Chlorocebus sabaeus COMTD1, Catechol-O-methyltransferase domain containing 1

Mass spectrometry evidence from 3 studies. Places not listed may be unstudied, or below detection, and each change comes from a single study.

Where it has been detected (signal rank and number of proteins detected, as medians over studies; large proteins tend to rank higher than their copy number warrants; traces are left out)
Vero E6 cells [no. 2700 of 6100 (1 study)]
Vero E6 cells (Chlorocebus sabaeus with Severe acute respiratory syndrome coronavirus 2) [no. 2800 of 5300 (2 studies, 2700 to 2800)]
COS-7 cells [no. 3700 of 7900 (1 study)]